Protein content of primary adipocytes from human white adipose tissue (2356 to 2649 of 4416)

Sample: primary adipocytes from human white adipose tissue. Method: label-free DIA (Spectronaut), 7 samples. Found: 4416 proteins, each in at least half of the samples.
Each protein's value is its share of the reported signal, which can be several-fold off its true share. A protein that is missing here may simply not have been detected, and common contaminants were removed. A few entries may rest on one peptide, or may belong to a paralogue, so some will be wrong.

Dual specificity mitogen-activated protein kinase kinase 2 (MAP2K2): 30 ppm; Isoleucine--tRNA ligase, cytoplasmic (IARS1): 30 ppm; WD repeat and FYVE domain-containing protein 1 (WDFY1): 30 ppm; ABC-type organic anion transporter ABCA8 (ABCA8): 30 ppm; ENSG00000254692 readthrough, Transmembrane 9 superfamily member (ENSG00000254692): 30 ppm; Electrogenic aspartate/glutamate antiporter SLC25A13, mitochondrial (SLC25A13): 30 ppm; COMM domain-containing protein 8 (COMMD8): 30 ppm; Dihydropyrimidinase-related protein 3 (DPYSL3): 30 ppm; Integrin beta-5 (ITGB5): 30 ppm; Histone-lysine N-methyltransferase SETD7 (SETD7): 30 ppm; Coatomer subunit gamma-2 (COPG2): 30 ppm; Glycogen debranching enzyme (AGL): 30 ppm; PDZ domain-containing protein 2 (PDZD2): 30 ppm; Cytosolic purine 5'-nucleotidase (NT5C2): 30 ppm; Galactokinase (GALK1): 30 ppm; CUE domain-containing protein 1 (CUEDC1): 30 ppm; N-acetylaspartate synthetase (NAT8L): 30 ppm; COP9 signalosome complex subunit 6 (COPS6): 30 ppm; Actin nucleation-promoting factor WASL (WASL): 30 ppm; Eukaryotic translation initiation factor 4E-binding protein 2 (EIF4EBP2): 30 ppm; UDP-N-acetylglucosamine--dolichyl-phosphate N-acetylglucosaminephosphotransferase (DPAGT1): 30 ppm; Nucleolar protein 56 (NOP56): 30 ppm; SH2/SH3 adapter protein NCK1 (NCK1): 30 ppm; Signal recognition particle receptor subunit alpha (SRPRA): 30 ppm; Nuclear factor 1 A-type (NFIA): 30 ppm; Histone deacetylase 2 (HDAC2): 30 ppm; Inositol polyphosphate-5-phosphatase A (INPP5A): 30 ppm; Large ribosomal subunit protein mL45 (MRPL45): 30 ppm; Autophagy-related protein 16-1 (ATG16L1): 30 ppm.
Alpha-1,3/1,6-mannosyltransferase ALG2 (ALG2): 30 ppm; Tumor necrosis factor alpha-induced protein 8 (TNFAIP8): 30 ppm; Ras GTPase-activating-like protein IQGAP2 (IQGAP2): 30 ppm; UDP-N-acetylglucosamine transferase subunit ALG13 (ALG13): 30 ppm; Transport and Golgi organization protein 1 homolog (MIA3): 30 ppm; Insulin receptor (INSR): 30 ppm; Purine nucleoside phosphorylase (PNP): 30 ppm; TNFAIP3-interacting protein 1 (TNIP1): 30 ppm; Integrin alpha-11 (ITGA11): 30 ppm; Mitofusin-1 (MFN1): 30 ppm; Nuclear pore complex protein Nup133 (NUP133): 30 ppm; Serine/threonine-protein kinase MRCK beta (CDC42BPB): 30 ppm; Aspartate aminotransferase, mitochondrial (GOT2): 30 ppm; NAD(P)H oxidoreductase RTN4IP1, mitochondrial (RTN4IP1): 30 ppm; Ras-related protein Rab-43 (RAB43): 30 ppm; ATP-binding cassette sub-family B member 10, mitochondrial (ABCB10): 30 ppm; Mitochondrial enolase superfamily member 1 (ENOSF1): 30 ppm; von Willebrand factor A domain-containing protein 8 (VWA8): 30 ppm; Citramalyl-CoA lyase, mitochondrial (CLYBL): 30 ppm; Transmembrane protein 161A (TMEM161A): 29 ppm; Endonuclease G, mitochondrial (ENDOG): 29 ppm; tRNA methyltransferase 10 homolog C (TRMT10C): 29 ppm; Transmembrane protein 164 (TMEM164): 29 ppm; Phospholemman (FXYD1): 29 ppm; Vacuolar protein sorting-associated protein 26C (VPS26C): 29 ppm; Solute carrier family 38 member 10 (SLC38A10): 29 ppm; Multifunctional methyltransferase subunit TRM112-like protein (TRMT112): 29 ppm; Nurim (NRM): 29 ppm; Coiled-coil domain-containing protein 93 (CCDC93): 29 ppm.
Splicing factor U2AF 65 kDa subunit (U2AF2): 29 ppm; Syntaxin-2 (STX2): 29 ppm; Coagulation factor XIII A chain (F13A1): 29 ppm; Ras-related GTP-binding protein C (RRAGC): 29 ppm; Transcription intermediary factor 1-beta (TRIM28): 29 ppm; Serine/threonine-protein phosphatase 2A 56 kDa regulatory subunit delta isoform (PPP2R5D): 29 ppm; Phytanoyl-CoA dioxygenase, peroxisomal (PHYH): 29 ppm; Translation factor GUF1, mitochondrial (GUF1): 29 ppm; Ubiquitin-like modifier-activating enzyme 7 (UBA7): 29 ppm; Atrial natriuretic peptide receptor 3 (NPR3): 29 ppm; Transportin-2 (TNPO2): 29 ppm; Chitobiosyldiphosphodolichol beta-mannosyltransferase (ALG1): 29 ppm; Zinc finger CCCH domain-containing protein 15 (ZC3H15): 29 ppm; Nuclear pore glycoprotein p62 (NUP62): 29 ppm; Tyrosine-protein kinase receptor TYRO3 (TYRO3): 29 ppm; Conserved oligomeric Golgi complex subunit 8 (COG8): 29 ppm; Large ribosomal subunit protein bL17m (MRPL17): 29 ppm; Syntaxin-6 (STX6): 29 ppm; Lysosomal alpha-glucosidase (GAA): 29 ppm; FAS-associated factor 1 (FAF1): 29 ppm; Flavin-containing monooxygenase 3 (FMO3): 29 ppm; DNA-directed RNA polymerase I subunit RPA1 (POLR1A): 29 ppm; E3 ubiquitin-protein ligase TRIM21 (TRIM21): 29 ppm; Cullin-1 (CUL1): 29 ppm; Calmin (CLMN): 29 ppm; Tissue factor (F3): 29 ppm; U6 snRNA-associated Sm-like protein LSm4 (LSM4): 29 ppm; ATP-dependent (S)-NAD(P)H-hydrate dehydratase (NAXD): 29 ppm; Lipid droplet-regulating VLDL assembly factor AUP1 (AUP1): 29 ppm.
N-alpha-acetyltransferase 15, NatA auxiliary subunit (NAA15): 29 ppm; TIR domain-containing adapter molecule 2 (TICAM2/TMED7): 29 ppm; TOM1-like protein 2 (TOM1L2): 29 ppm; Hepatocyte growth factor-regulated tyrosine kinase substrate (HGS): 29 ppm; Endophilin-A2 (SH3GL1): 29 ppm; Argininosuccinate lyase (ASL): 29 ppm; Mechanosensitive cation channel TMEM63A (TMEM63A): 29 ppm; Signal transducing adapter molecule 1 (STAM): 29 ppm; Alternative protein MKKS (MKKS): 29 ppm; Protein RUFY3 (RUFY3): 29 ppm; DCN1-like protein 1 (DCUN1D1): 29 ppm; E3 ubiquitin-protein ligase RNF126 (RNF126): 29 ppm; Methylthioribose-1-phosphate isomerase (MRI1): 29 ppm; Transmembrane protein 128 (TMEM128): 29 ppm; SEC23-interacting protein (SEC23IP): 29 ppm; Protein diaphanous homolog 1 (DIAPH1): 29 ppm; Deoxycytidylate deaminase (DCTD): 28 ppm; Cell surface hyaluronidase CEMIP2 (CEMIP2): 28 ppm; Guanine deaminase (GDA): 28 ppm; Serine/threonine-protein phosphatase CPPED1 (CPPED1): 28 ppm; Crk-like protein (CRKL): 28 ppm; Nascent polypeptide-associated complex subunit alpha, muscle-specific form (NACA): 28 ppm; RNA-binding protein Raly (RALY): 28 ppm; C-Jun-amino-terminal kinase-interacting protein 4 (SPAG9): 28 ppm; Nucleobindin-2 (NUCB2): 28 ppm; Collagen alpha-2(V) chain (COL5A2): 28 ppm; Procollagen galactosyltransferase 1 (COLGALT1): 28 ppm; Rho guanine nucleotide exchange factor 1 (ARHGEF1): 28 ppm; AP2-associated protein kinase 1 (AAK1): 28 ppm.
Adenylosuccinate lyase (ADSL): 28 ppm; GRB10-interacting GYF protein 2 (GIGYF2): 28 ppm; Ribosome-recycling factor, mitochondrial (MRRF): 28 ppm; Rho guanine nucleotide exchange factor 6 (ARHGEF6): 28 ppm; SUN domain-containing protein 1 (SUN1): 28 ppm; DnaJ homolog subfamily B member 4 (DNAJB4): 28 ppm; Fibroblast growth factor 2 (FGF2): 28 ppm; Protein arginine N-methyltransferase 5 (PRMT5): 28 ppm; DnaJ homolog subfamily B member 12 (DNAJB12): 28 ppm; RWD domain-containing protein 1 (RWDD1): 28 ppm; Immunity-related GTPase family Q protein (IRGQ): 28 ppm; AP-1 complex subunit sigma-1A (AP1S1): 28 ppm; Chitinase domain-containing protein 1 (CHID1): 28 ppm; Myotubularin-related protein 13 (SBF2): 28 ppm; HLA class II histocompatibility antigen, DRB1 beta chain (HLA-DRB1): 28 ppm; Heterogeneous nuclear ribonucleoprotein H2 (HNRNPH2): 28 ppm; Protein DDI1 homolog 2 (DDI2): 28 ppm; NADH dehydrogenase [ubiquinone] iron-sulfur protein 4, mitochondrial (NDUFS4): 28 ppm; ATP synthase mitochondrial F1 complex assembly factor 1 (ATPAF1): 28 ppm; Metalloproteinase inhibitor 3 (TIMP3): 28 ppm; Cordon-bleu protein-like 1 (COBLL1): 28 ppm; Zinc finger SWIM domain-containing protein 8 (ZSWIM8): 28 ppm; Desmoplakin (DSP): 28 ppm; Protein O-linked-mannose beta-1,4-N-acetylglucosaminyltransferase 2 (POMGNT2): 28 ppm; Proteasome adapter and scaffold protein ECM29 (ECPAS): 28 ppm; Immunoglobulin kappa variable 3D-11 (IGKV3D-11/IGKV3-11): 28 ppm; Guanylate-binding protein 2 (GBP2): 28 ppm; RUS family member 1 (RUSF1): 28 ppm; Histidine--tRNA ligase, mitochondrial (HARS2): 28 ppm.
Armadillo repeat-containing protein 1 (ARMC1): 28 ppm; Prefoldin subunit 6 (PFDN6): 28 ppm; Creatine kinase S-type, mitochondrial (CKMT2): 28 ppm; DCC-interacting protein 13-beta (APPL2): 28 ppm; Microtubule-associated protein 1S (MAP1S): 28 ppm; Activator of 90 kDa heat shock protein ATPase homolog 1 (AHSA1): 28 ppm; Sideroflexin-4 (SFXN4): 28 ppm; Protein ZNRD2 (ZNRD2): 28 ppm; COMM domain-containing protein 7 (COMMD7): 28 ppm; GRAM domain-containing protein 4 (GRAMD4): 28 ppm; Serine/threonine-protein kinase N2 (PKN2): 28 ppm; Glutaredoxin-related protein 5, mitochondrial (GLRX5): 28 ppm; Alanine aminotransferase 2 (GPT2): 27 ppm; Armadillo repeat-containing protein 10 (ARMC10): 27 ppm; TBC1 domain family member 4 (TBC1D4): 27 ppm; Inter-alpha-trypsin inhibitor heavy chain H2 (ITIH2): 27 ppm; Heat shock protein beta-2 (HSPB2): 27 ppm; Microtubule-associated protein 1 light chain 3 alpha (MAP1LC3A): 27 ppm; Tetraspanin-15 (TSPAN15): 27 ppm; Large ribosomal subunit protein mL49 (MRPL49): 27 ppm; Peroxisomal targeting signal 1 receptor (PEX5): 27 ppm; Haloacid dehalogenase-like hydrolase domain-containing 5 (HDHD5): 27 ppm; StAR-related lipid transfer protein 7, mitochondrial (STARD7): 27 ppm; Prostaglandin E synthase 2 (PTGES2): 27 ppm; Ufm1-specific protease 2 (UFSP2): 27 ppm; Ras-related protein Rab-35 (RAB35): 27 ppm; Inosine triphosphate pyrophosphatase (ITPA): 27 ppm; Nondiscriminating glutamyl-tRNA synthetase EARS2, mitochondrial (EARS2): 27 ppm; Beta-klotho (KLB): 27 ppm.
MICOS complex subunit MIC13 (MICOS13): 27 ppm; Coiled-coil domain-containing protein 90B, mitochondrial (CCDC90B): 27 ppm; Formin-like protein 1 (FMNL1): 27 ppm; Phosphomannomutase 2 (PMM2): 27 ppm; Nuclear pore complex protein Nup205 (NUP205): 27 ppm; Transcription factor BTF3 (BTF3): 27 ppm; Protein O-glucosyltransferase 1 (POGLUT1): 27 ppm; ATP-dependent RNA helicase DDX19A (DDX19A): 27 ppm; Prefoldin subunit 2 (PFDN2): 27 ppm; Exocyst complex component 6B (EXOC6B): 27 ppm; Glia maturation factor beta (GMFB): 27 ppm; Decorin (DCN): 27 ppm; CCR4-NOT transcription complex subunit 1 (CNOT1): 27 ppm; Signal recognition particle 9 kDa protein (SRP9): 27 ppm; Nuclear factor 1 B-type (NFIB): 27 ppm; Acetyl-CoA acetyltransferase, cytosolic (ACAT2): 27 ppm; Malonate--CoA ligase ACSF3, mitochondrial (ACSF3): 27 ppm; Phosphoribosyl pyrophosphate synthase-associated protein 1 (PRPSAP1): 27 ppm; Matrilin-2 (MATN2): 27 ppm; WD repeat-containing protein 13 (WDR13): 27 ppm; Alpha-1B-glycoprotein (A1BG): 27 ppm; Dystrobrevin alpha (DTNA): 27 ppm; FYVE and coiled-coil domain-containing protein 1 (FYCO1): 27 ppm; Tetratricopeptide repeat protein 19, mitochondrial (TTC19): 27 ppm; WD repeat-containing protein 44 (WDR44): 27 ppm; BRO1 domain-containing protein BROX (BROX): 27 ppm; Bcl-2 homologous antagonist/killer (BAK1): 27 ppm; Cartilage-associated protein (CRTAP): 27 ppm; Transmembrane protein 135 (TMEM135): 27 ppm.
Peptidyl-prolyl cis-trans isomerase FKBP8 (FKBP8): 27 ppm; Small ribosomal subunit protein mS35 (MRPS35): 27 ppm; E3 ubiquitin-protein ligase MARCHF5 (MARCHF5): 27 ppm; Nuclear pore complex protein Nup93 (NUP93): 26 ppm; Actin-related protein 2/3 complex subunit 1B (ARPC1B): 26 ppm; Phosphatidylinositol 3-kinase regulatory subunit alpha (PIK3R1): 26 ppm; DnaJ homolog subfamily C member 3 (DNAJC3): 26 ppm; Small ribosomal subunit protein uS14m (MRPS14): 26 ppm; Actin-histidine N-methyltransferase (SETD3): 26 ppm; Protein Hook homolog 2 (HOOK2): 26 ppm; FAD synthase (FLAD1): 26 ppm; N-acetylated-alpha-linked acidic dipeptidase 2 (NAALAD2): 26 ppm; Ataxin-3 (ATXN3): 26 ppm; Galactose-1-phosphate uridylyltransferase (GALT): 26 ppm; Solute carrier family 12 member 4 (SLC12A4): 26 ppm; [Pyruvate dehydrogenase (acetyl-transferring)] kinase isozyme 1, mitochondrial (PDK1): 26 ppm; Peptide-N(4)-(N-acetyl-beta-glucosaminyl)asparagine amidase (NGLY1): 26 ppm; Solute carrier family 22 member 3 (SLC22A3): 26 ppm; Isoform of O43708, Maleylacetoacetate isomerase (GSTZ1): 26 ppm; Apolipoprotein A-IV (APOA4): 26 ppm; ATP-dependent DNA helicase Q1 (RECQL): 26 ppm; MICOS complex subunit MIC25 (CHCHD6): 26 ppm; RNA-binding motif protein, X chromosome (RBMX): 26 ppm; Amyloid beta precursor like protein 2 (APLP2): 26 ppm; RAD50-interacting protein 1 (RINT1): 26 ppm; DnaJ homolog subfamily A member 3, mitochondrial (DNAJA3): 26 ppm; NADH-ubiquinone oxidoreductase chain 4 (MT-ND4): 26 ppm; Sialate O-acetylesterase (SIAE): 26 ppm; Dolichyl pyrophosphate Man9GlcNAc2 alpha-1,3-glucosyltransferase (ALG6): 26 ppm.
Costars family protein ABRACL (ABRACL): 26 ppm; Alpha-N-acetylgalactosaminidase (NAGA): 26 ppm; Pleckstrin homology-like domain family A member 3 (PHLDA3): 26 ppm; Chloride channel CLIC-like protein 1 (CLCC1): 26 ppm; Large ribosomal subunit protein uL29m (MRPL47): 26 ppm; Synaptopodin-2 (SYNPO2): 26 ppm; Splicing factor 3B subunit 1 (SF3B1): 26 ppm; Mitochondrial disaggregase (CLPB): 26 ppm; Caskin-2 (CASKIN2): 26 ppm; Phosphatidylinositol 4-kinase alpha (PI4KA): 26 ppm; Cleavage and polyadenylation specificity factor subunit 3 (CPSF3): 26 ppm; Fermitin family homolog 3 (FERMT3): 26 ppm; Thioredoxin reductase-like selenoprotein T (SELENOT): 26 ppm; GTPase-activating protein and VPS9 domain-containing protein 1 (GAPVD1): 26 ppm; Protein archease (ZBTB8OS): 26 ppm; Histone H2A.Z (H2AZ1/H2AZ2): 26 ppm; Thimet oligopeptidase (THOP1): 26 ppm; Ubiquitin-like FUBI-ribosomal protein eS30 fusion protein (FAU): 26 ppm; Bis(5'-adenosyl)-triphosphatase ENPP4 (ENPP4): 26 ppm; Switch-associated protein 70 (SWAP70): 26 ppm; V-type proton ATPase subunit G 1 (ATP6V1G1): 26 ppm; Protein PML (PML): 26 ppm; Nucleoprotein TPR (TPR): 26 ppm; Isoform of P14618, Pyruvate kinase (PKM): 26 ppm; VIP36-like protein (LMAN2L): 26 ppm; Myristoylated alanine-rich C-kinase substrate (MARCKS): 26 ppm; Alpha-1-antitrypsin (SERPINA1): 26 ppm; L-fucose kinase (FCSK): 26 ppm; ELKS/Rab6-interacting/CAST family member 1 (ERC1): 26 ppm.
U1 small nuclear ribonucleoprotein 70 kDa (SNRNP70): 26 ppm; tRNA (guanine(6)-N(2))-methyltransferase THUMP3 (THUMPD3): 26 ppm; UDP-N-acetylhexosamine pyrophosphorylase-like protein 1 (UAP1L1): 26 ppm; Splicing factor 3A subunit 3 (SF3A3): 26 ppm; Septin-10 (SEPTIN10): 26 ppm; RNA-binding protein FXR1 (FXR1): 26 ppm; E3 ubiquitin-protein ligase TRIM4 (TRIM4): 26 ppm; Glycerophosphodiester phosphodiesterase 1 (GDE1): 26 ppm; Prickle-like protein 2 (PRICKLE2): 26 ppm; Selenoprotein M (SELENOM): 26 ppm; Lymphocyte function-associated antigen 3 (CD58): 26 ppm; U5 small nuclear ribonucleoprotein 200 kDa helicase (SNRNP200): 26 ppm; U1 small nuclear ribonucleoprotein A (SNRPA): 26 ppm; Cytosolic iron-sulfur assembly component 2B (CIAO2B): 26 ppm; Trafficking protein particle complex subunit 1 (TRAPPC1): 26 ppm; Partner of Y14 and mago (PYM1): 26 ppm; Tetraspanin-3 (TSPAN3): 26 ppm; Tetratricopeptide repeat protein 39C (TTC39C): 26 ppm; 3-oxoacyl-[acyl-carrier-protein] synthase, mitochondrial (OXSM): 26 ppm; Retinol dehydrogenase 13 (RDH13): 26 ppm; Importin subunit alpha-4 (KPNA3): 26 ppm; Nucleolysin TIAR (TIAL1): 26 ppm; Dimethylglycine dehydrogenase, mitochondrial (DMGDH): 25 ppm; Ubiquitin carboxyl-terminal hydrolase 24 (USP24): 25 ppm; Insulin-degrading enzyme (IDE): 25 ppm; Lipase maturation factor 1 (LMF1): 25 ppm; Protein scribble homolog (SCRIB): 25 ppm; Electrogenic sodium bicarbonate cotransporter 1 (SLC4A4): 25 ppm; Protein-glutamine gamma-glutamyltransferase 2 (TGM2): 25 ppm.
Retinol dehydrogenase 11 (RDH11): 25 ppm; Coiled-coil and C2 domain-containing protein 1A (CC2D1A): 25 ppm; Phosphatidylserine lipase ABHD16A (ABHD16A): 25 ppm; Isoform of P50851, Lipopolysaccharide-responsive and beige-like anchor protein (LRBA): 25 ppm.